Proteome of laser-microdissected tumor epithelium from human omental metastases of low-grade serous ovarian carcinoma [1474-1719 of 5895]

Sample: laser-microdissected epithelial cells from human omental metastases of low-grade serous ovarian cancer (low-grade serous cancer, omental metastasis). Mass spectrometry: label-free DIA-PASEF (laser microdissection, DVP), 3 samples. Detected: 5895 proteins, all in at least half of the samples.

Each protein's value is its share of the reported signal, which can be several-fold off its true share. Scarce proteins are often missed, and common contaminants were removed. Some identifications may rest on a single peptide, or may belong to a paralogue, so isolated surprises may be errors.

1474. Kinesin-like protein KIF3B (KIF3B); 92 ppm
1475. Casein kinase II subunit beta (CSNK2B); 92 ppm
1476. Hypoxia up-regulated protein 1 (HYOU1); 92 ppm
1477. Dolichol-phosphate mannosyltransferase subunit 1 (DPM1); 92 ppm
1478. Immunoglobulin kappa variable 3D-11 (IGKV3D-11/IGKV3-11); 92 ppm
1479. Sialate O-acetylesterase (SIAE); 92 ppm
1480. DNA replication licensing factor MCM4 (MCM4); 92 ppm
1481. KH domain-containing RNA-binding protein QKI (QKI); 92 ppm
1482. 7SK snRNA methylphosphate capping enzyme (MEPCE); 91 ppm
1483. Laminin subunit beta-2 (LAMB2); 91 ppm
1484. Glucose-6-phosphate 1-dehydrogenase (G6PD); 91 ppm
1485. Complement factor B (CFB); 91 ppm
1486. Protein phosphatase Slingshot homolog 3 (SSH3); 91 ppm
1487. Transthyretin (TTR); 91 ppm
1488. Reticulon-4 (RTN4); 90 ppm
1489. COP9 signalosome complex subunit 3 (COPS3); 90 ppm
1490. V-type proton ATPase subunit B, kidney isoform (ATP6V1B1); 90 ppm
1491. Golgin subfamily A member 6-like protein 22 (GOLGA6L22); 90 ppm
1492. Adenylosuccinate synthetase isozyme 2 (ADSS2); 90 ppm
1493. Ubiquitin-like protein 5 (UBL5); 90 ppm
1494. TIR domain-containing adapter molecule 2 (TICAM2/TMED7); 90 ppm
1495. Transformer-2 protein homolog alpha (TRA2A); 89 ppm
1496. 2-hydroxyacyl-CoA lyase 2 (ILVBL); 89 ppm
1497. Agrin (AGRN); 89 ppm
1498. Ethylmalonyl-CoA decarboxylase (ECHDC1); 89 ppm
1499. Ubiquitin-conjugating enzyme E2 variant 1 (UBE2V1); 89 ppm
1500. Ribosomal RNA processing protein 1 homolog A (RRP1); 89 ppm
1501. Collagen alpha-1(XIV) chain (COL14A1); 89 ppm
1502. Clathrin interactor 1 (CLINT1); 89 ppm
1503. Sorting nexin-3 (SNX3); 89 ppm
1504. Serine/threonine-protein phosphatase 2A activator (PTPA); 89 ppm
1505. Guanine nucleotide-binding protein-like 3 (GNL3); 88 ppm
1506. Glycerol-3-phosphate dehydrogenase 1-like protein (GPD1L); 88 ppm
1507. Ubiquilin-2 (UBQLN2); 88 ppm
1508. NADH dehydrogenase [ubiquinone] iron-sulfur protein 7, mitochondrial (NDUFS7); 88 ppm
1509. 26S proteasome non-ATPase regulatory subunit 12 (PSMD12); 88 ppm
1510. Nicastrin (NCSTN); 88 ppm
1511. Bone marrow stromal antigen 2 (BST2); 88 ppm
1512. Kinesin light chain 1 (KLC1); 88 ppm
1513. Apoptosis-associated speck-like protein containing a CARD (PYCARD); 88 ppm
1514. Tryptophan--tRNA ligase, cytoplasmic (WARS1); 88 ppm
1515. Choline dehydrogenase, mitochondrial (CHDH); 88 ppm
1516. Signal peptidase complex subunit 3 (SPCS3); 88 ppm
1517. Arachidonate 5-lipoxygenase-activating protein (ALOX5AP); 87 ppm
1518. Oxysterol-binding protein 1 (OSBP); 87 ppm
1519. NADH dehydrogenase [ubiquinone] flavoprotein 3, mitochondrial (NDUFV3); 87 ppm
1520. STING ER exit protein (STEEP1); 87 ppm
1521. N-acylneuraminate cytidylyltransferase (CMAS); 87 ppm
1522. DNA-directed RNA polymerases I, II, and III subunit RPABC1 (POLR2E); 87 ppm
1523. Lipase maturation factor 2 (LMF2); 87 ppm
1524. Triple QxxK/R motif-containing protein (TRIQK); 87 ppm
1525. Arfaptin-1 (ARFIP1); 87 ppm
1526. Exosome RNA helicase MTR4 (MTREX); 86 ppm
1527. Phosphatidylinositol-3-phosphatase SAC1 (SACM1L); 86 ppm
1528. Succinate dehydrogenase [ubiquinone] iron-sulfur subunit, mitochondrial (SDHB); 86 ppm
1529. Malonate--CoA ligase ACSF3, mitochondrial (ACSF3); 86 ppm
1530. Tripartite motif-containing protein 29 (TRIM29); 86 ppm
1531. La-related protein 1 (LARP1); 86 ppm
1532. Sorting and assembly machinery component 50 homolog (SAMM50); 86 ppm
1533. Isoaspartyl peptidase/L-asparaginase (ASRGL1); 86 ppm
1534. Centrosomal protein of 164 kDa (CEP164); 86 ppm
1535. Early endosome antigen 1 (EEA1); 86 ppm
1536. Gamma-adducin (ADD3); 86 ppm
1537. 7-dehydrocholesterol reductase (DHCR7); 86 ppm
1538. Guanylate-binding protein 1 (GBP1); 86 ppm
1539. Thioredoxin domain-containing protein 12 (TXNDC12); 86 ppm
1540. Golgi reassembly-stacking protein 2 (GORASP2); 86 ppm
1541. Eukaryotic translation initiation factor 2 subunit 2 (EIF2S2); 85 ppm
1542. DNA mismatch repair protein Msh2 (MSH2); 85 ppm
1543. Dehydrogenase/reductase SDR family member 4 (DHRS4); 85 ppm
1544. SEC23-interacting protein (SEC23IP); 85 ppm
1545. SPRY domain-containing protein 4 (SPRYD4); 85 ppm
1546. SH3 domain-binding glutamic acid-rich-like protein 3 (SH3BGRL3); 85 ppm
1547. Stomatin-like protein 2, mitochondrial (STOML2); 85 ppm
1548. Disintegrin and metalloproteinase domain-containing protein 10 (ADAM10); 85 ppm
1549. Metastasis-associated protein MTA2 (MTA2); 85 ppm
1550. Protein phosphatase methylesterase 1 (PPME1); 85 ppm
1551. Cathepsin Z (CTSZ); 85 ppm
1552. Signal recognition particle receptor subunit alpha (SRPRA); 85 ppm
1553. Density-regulated protein (DENR); 85 ppm
1554. GMP reductase 2 (GMPR2); 85 ppm
1555. Phosphatidylinositol transfer protein beta isoform (PITPNB); 85 ppm
1556. Galactokinase (GALK1); 85 ppm
1557. N-acetyltaurine hydrolase (PTER); 85 ppm
1558. Serine/arginine-rich splicing factor 10 (SRSF10); 84 ppm
1559. ATPase family AAA domain-containing protein 3A (ATAD3A); 84 ppm
1560. Cyclin-dependent kinase 9 (CDK9); 84 ppm
1561. Pyruvate kinase PKLR (PKLR); 84 ppm
1562. Interferon regulatory factor 9 (IRF9); 84 ppm
1563. 5-oxoprolinase (OPLAH); 84 ppm
1564. 5'-AMP-activated protein kinase catalytic subunit alpha-1 (PRKAA1); 84 ppm
1565. Na(+)/H(+) exchange regulatory cofactor NHE-RF2 (NHERF2); 84 ppm
1566. 3'-5' exoribonuclease HELZ2 (HELZ2); 84 ppm
1567. Tubulin polymerization-promoting protein family member 3 (TPPP3); 84 ppm
1568. Nck-associated protein 1 (NCKAP1); 84 ppm
1569. Isocitrate dehydrogenase [NAD] subunit alpha, mitochondrial (IDH3A); 84 ppm
1570. Mitochondrial glutamate carrier 1 (SLC25A22); 84 ppm
1571. Queuosine 5'-phosphate N-glycosylase/hydrolase (QNG1); 84 ppm
1572. 6-phosphogluconate dehydrogenase, decarboxylating (PGD); 84 ppm
1573. Y-box-binding protein 1 (YBX1); 84 ppm
1574. Plasma membrane calcium-transporting ATPase 1 (ATP2B1); 84 ppm
1575. Proteasome subunit alpha type-6 (PSMA6); 83 ppm
1576. Endophilin-A2 (SH3GL1); 83 ppm
1577. Ribosome maturation protein SBDS (SBDS); 83 ppm
1578. Polyadenylate-binding protein 4 (PABPC4); 83 ppm
1579. Eukaryotic translation initiation factor 4H (EIF4H); 83 ppm
1580. DNA repair protein complementing XP-C cells (XPC); 83 ppm
1581. Flap endonuclease 1 (FEN1); 83 ppm
1582. E3 SUMO-protein ligase RanBP2 (RANBP2); 83 ppm
1583. Bifunctional 3'-phosphoadenosine 5'-phosphosulfate synthase 1 (PAPSS1); 83 ppm
1584. Integrator complex subunit 3 (INTS3); 83 ppm
1585. Large proline-rich protein BAG6 (BAG6); 83 ppm
1586. Protein Red (IK); 83 ppm
1587. Nuclear pore complex protein Nup205 (NUP205); 83 ppm
1588. Very-long-chain 3-oxoacyl-CoA reductase (HSD17B12); 83 ppm
1589. Hydroxysteroid dehydrogenase-like protein 2 (HSDL2); 83 ppm
1590. Phosphatidylinositol 5-phosphate 4-kinase type-2 gamma (PIP4K2C); 83 ppm
1591. Erlin-1 (ERLIN1); 82 ppm
1592. FERM domain-containing protein 4B (FRMD4B); 82 ppm
1593. Hsp70-binding protein 1 (HSPBP1); 82 ppm
1594. Vesicle-associated membrane protein 8 (VAMP8); 82 ppm
1595. Sorting nexin-12 (SNX12); 82 ppm
1596. Hepatocyte growth factor-regulated tyrosine kinase substrate (HGS); 82 ppm
1597. Endophilin-B2 (SH3GLB2); 82 ppm
1598. Vitamin D-binding protein (GC); 82 ppm
1599. V-type proton ATPase subunit H (ATP6V1H); 82 ppm
1600. 26S proteasome non-ATPase regulatory subunit 3 (PSMD3); 82 ppm
1601. Coiled-coil domain-containing protein 86 (CCDC86); 82 ppm
1602. Aldehyde dehydrogenase family 3 member A2 (ALDH3A2); 82 ppm
1603. Nuclear factor NF-kappa-B p100 subunit (NFKB2); 82 ppm
1604. Hemoglobin subunit delta (HBD); 82 ppm
1605. Tubulin gamma-1 chain (TUBG1); 82 ppm
1606. CYFIP-related Rac1 interactor B (CYRIB); 82 ppm
1607. Small ribosomal subunit protein mS27 (MRPS27); 81 ppm
1608. Alpha-1-acid glycoprotein 2 (ORM2); 81 ppm
1609. NADH dehydrogenase [ubiquinone] iron-sulfur protein 4, mitochondrial (NDUFS4); 81 ppm
1610. Phosphoribosyl pyrophosphate synthase-associated protein 2 (PRPSAP2); 81 ppm
1611. Adenosine 3'-phospho 5'-phosphosulfate transporter 1 (SLC35B2); 81 ppm
1612. Envoplakin (EVPL); 81 ppm
1613. 26S proteasome non-ATPase regulatory subunit 9 (PSMD9); 81 ppm
1614. Vacuolar protein-sorting-associated protein 36 (VPS36); 81 ppm
1615. Small ribosomal subunit protein bS1m (MRPS28); 81 ppm
1616. Probable ATP-dependent RNA helicase DDX47 (DDX47); 81 ppm
1617. Stathmin (STMN1); 81 ppm
1618. Galactose mutarotase (GALM); 81 ppm
1619. Ras-related protein Ral-A (RALA); 81 ppm
1620. Glutamine--fructose-6-phosphate aminotransferase [isomerizing] 1 (GFPT1); 81 ppm
1621. KH domain-containing, RNA-binding, signal transduction-associated protein 3 (KHDRBS3); 80 ppm
1622. Aldehyde dehydrogenase family 3 member B1 (ALDH3B1); 80 ppm
1623. Succinyl-CoA:3-ketoacid coenzyme A transferase 1, mitochondrial (OXCT1); 80 ppm
1624. Ragulator complex protein LAMTOR1 (LAMTOR1); 80 ppm
1625. Glycine--tRNA ligase (GARS1); 80 ppm
1626. Adrenodoxin, mitochondrial (FDX1); 80 ppm
1627. SLC35A4 upstream open reading frame protein (SLC35A4); 80 ppm
1628. Cancer-related nucleoside-triphosphatase (NTPCR); 80 ppm
1629. Actin-binding LIM protein 1 (ABLIM1); 80 ppm
1630. Isoform of Q8N8I0, Sterile alpha motif domain-containing protein 12 (SAMD12); 80 ppm
1631. DNA replication licensing factor MCM2 (MCM2); 80 ppm
1632. Pre-mRNA-processing factor 40 homolog A (PRPF40A); 80 ppm
1633. Signal recognition particle subunit SRP72 (SRP72); 80 ppm
1634. Immunoglobulin lambda-like polypeptide 5 (IGLL5); 80 ppm
1635. SAFB-like transcription modulator (SLTM); 80 ppm
1636. Polypyrimidine tract-binding protein 2 (PTBP2); 80 ppm
1637. Ubiquitin-associated protein 2-like (UBAP2L); 79 ppm
1638. Beta-mannosidase (MANBA); 79 ppm
1639. Chitobiosyldiphosphodolichol beta-mannosyltransferase (ALG1); 79 ppm
1640. Proprotein convertase subtilisin/kexin type 4 (PCSK4); 79 ppm
1641. Dynamin-3 (DNM3); 79 ppm
1642. NHS-like protein 3 (NHSL3); 79 ppm
1643. Protein GOLM2 (GOLM2); 79 ppm
1644. 14-3-3 protein sigma (SFN); 78 ppm
1645. Transcription and mRNA export factor ENY2 (ENY2); 78 ppm
1646. Plastin-2 (LCP1); 78 ppm
1647. Protein PALS2 (PALS2); 78 ppm
1648. Zinc finger protein 22 (ZNF22); 78 ppm
1649. Plexin-B2 (PLXNB2); 78 ppm
1650. Protein phosphatase 1 regulatory subunit 7 (PPP1R7); 78 ppm
1651. Small ribosomal subunit protein eS24 (RPS24); 78 ppm
1652. WD repeat-containing protein 43 (WDR43); 78 ppm
1653. Large ribosomal subunit protein bL12m (MRPL12); 78 ppm
1654. FAS-associated factor 2 (FAF2); 78 ppm
1655. Polymerase delta-interacting protein 3 (POLDIP3); 77 ppm
1656. HLA class I histocompatibility antigen, alpha chain G (HLA-G); 77 ppm
1657. Ataxin-2-like protein (ATXN2L); 77 ppm
1658. Multifunctional methyltransferase subunit TRM112-like protein (TRMT112); 77 ppm
1659. Protein FAM162A (FAM162A); 77 ppm
1660. eIF5-mimic protein 1 (BZW2); 77 ppm
1661. Small ribosomal subunit protein uS5m (MRPS5); 77 ppm
1662. Iron-sulfur cluster assembly factor IBA57, mitochondrial (IBA57); 77 ppm
1663. Calcium homeostasis endoplasmic reticulum protein (CHERP); 77 ppm
1664. SWI/SNF-related matrix-associated actin-dependent regulator of chromatin subfamily A member 5 (SMARCA5); 77 ppm
1665. ADP-ribosylation factor-like protein 8B (ARL8B); 77 ppm
1666. Dynein light chain roadblock-type 1 (DYNLRB1); 77 ppm
1667. Selenoprotein H (SELENOH); 77 ppm
1668. Large ribosomal subunit protein eL39 (RPL39); 77 ppm
1669. Complex I assembly factor ACAD9, mitochondrial (ACAD9); 77 ppm
1670. Nucleosome assembly protein 1-like 1 (NAP1L1); 77 ppm
1671. Endoplasmic reticulum junction formation protein lunapark (LNPK); 76 ppm
1672. Mitochondrial carnitine/acylcarnitine carrier protein (SLC25A20); 76 ppm
1673. Ras suppressor protein 1 (RSU1); 76 ppm
1674. Importin-7 (IPO7); 76 ppm
1675. DNA damage-binding protein 2 (DDB2); 76 ppm
1676. Myosin light chain kinase 3 (MYLK3); 76 ppm
1677. Microtubule-associated protein 1S (MAP1S); 76 ppm
1678. Ceruloplasmin (CP); 76 ppm
1679. D-glutamate cyclase, mitochondrial (DGLUCY); 76 ppm
1680. Translin-associated protein X (TSNAX); 76 ppm
1681. Serine/arginine-rich splicing factor 4 (SRSF4); 76 ppm
1682. Very-long-chain enoyl-CoA reductase (TECR); 76 ppm
1683. Heterogeneous nuclear ribonucleoprotein L-like (HNRNPLL); 76 ppm
1684. Ribosomal oxygenase 1 (RIOX1); 76 ppm
1685. Nuclear pore complex protein Nup107 (NUP107); 76 ppm
1686. Nuclear autoantigen Sp-100 (SP100); 76 ppm
1687. Protein unc-45 homolog A (UNC45A); 76 ppm
1688. Latexin (LXN); 76 ppm
1689. Dihydropyrimidinase-related protein 1 (CRMP1); 76 ppm
1690. Eukaryotic translation initiation factor 3 subunit G (EIF3G); 75 ppm
1691. D-beta-hydroxybutyrate dehydrogenase, mitochondrial (BDH1); 75 ppm
1692. Jupiter microtubule associated homolog 2 (JPT2); 75 ppm
1693. PEST proteolytic signal-containing nuclear protein (PCNP); 75 ppm
1694. Purine nucleoside phosphorylase (PNP); 75 ppm
1695. ADP/ATP translocase 1 (SLC25A4); 75 ppm
1696. Dynein axonemal assembly factor 5 (DNAAF5); 75 ppm
1697. Nuclear pore complex protein Nup160 (NUP160); 75 ppm
1698. WD repeat-containing protein 82 (WDR82); 75 ppm
1699. RanBP2-like and GRIP domain-containing protein 4 (RGPD4); 75 ppm
1700. Cullin-5 (CUL5); 75 ppm
1701. Sulfide:quinone oxidoreductase, mitochondrial (SQOR); 75 ppm
1702. Sodium/potassium-transporting ATPase subunit beta-3 (ATP1B3); 75 ppm
1703. 26S proteasome non-ATPase regulatory subunit 1 (PSMD1); 75 ppm
1704. Protein Dr1 (DR1); 75 ppm
1705. Replication protein A 32 kDa subunit (RPA2); 75 ppm
1706. CCA tRNA nucleotidyltransferase 1, mitochondrial (TRNT1); 74 ppm
1707. Large ribosomal subunit protein mL38 (MRPL38); 74 ppm
1708. Protein SCO1 homolog, mitochondrial (SCO1); 74 ppm
1709. Pre-mRNA 3'-end-processing factor FIP1 (FIP1L1); 74 ppm
1710. Branched-chain-amino-acid aminotransferase, cytosolic (BCAT1); 74 ppm
1711. NAD(P)H dehydrogenase [quinone] 1 (NQO1); 74 ppm
1712. Alpha-soluble NSF attachment protein (NAPA); 74 ppm
1713. Core-binding factor subunit beta (CBFB); 74 ppm
1714. Chloride intracellular channel protein 4 (CLIC4); 74 ppm
1715. Mitochondrial proton/calcium exchanger protein (LETM1); 74 ppm
1716. Phosphatidylinositol 4-kinase alpha (PI4KA); 74 ppm
1717. Ubiquitin-conjugating enzyme E2 D2 (UBE2D2); 74 ppm
1718. Dynactin subunit 3 (DCTN3); 74 ppm
1719. RNA binding motif protein, X-linked-like-1 (RBMXL1); 74 ppm